Title: Targeted polar metabolites in human macrophages 12 hours after Leishmania donovani infection

Human monocyte-derived macrophages, made by culturing blood CD14+ monocytes with M-CSF, were exposed to L. donovani promastigotes at ten parasites per cell. Unbound parasites were removed after 4 hours, and the cells were harvested 12 hours later. L. donovani causes visceral leishmaniasis and lives inside macrophage phagolysosomes as amastigotes. Two parasite isolates, one from India and one from Ethiopia, were used.

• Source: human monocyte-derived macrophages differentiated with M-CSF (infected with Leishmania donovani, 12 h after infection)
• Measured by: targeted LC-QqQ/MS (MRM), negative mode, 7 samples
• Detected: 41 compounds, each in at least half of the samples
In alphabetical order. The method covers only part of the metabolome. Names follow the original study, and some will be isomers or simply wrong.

• AMP
• Arginine
• Asparagine
• Aspartic acid
• Citrulline
• Creatinine
• Dihydroxyacetone phosphate
• Fructose 6-phosphate
• Fumaric acid
• Glucose 6-phosphate
• Glutamic acid
• Glutamine
• Glutathione
• Glutathione disulfide
• Glyceraldehyde 3-phosphate
• Histidine
• Hypoxanthine
• Isoleucine
• Kynurenine
• Lactic acid
• Leucine
• Malic acid
• Methionine
• myo-Inositol
• NAD+
• Phenylalanine
• Proline
• Pyroglutamic acid
• Pyruvic acid
• Ribose 5-phosphate
• Ribulose 5-phosphate
• Sedoheptulose 7-phosphate
• Serine
• Threonine
• trans-4-Hydroxyproline
• trans-Aconitic acid
• Tryptophan
• Tyrosine
• Uracil
• Xanthine
• Xylulose 5-phosphate

These extracts contain both macrophage and parasite metabolites.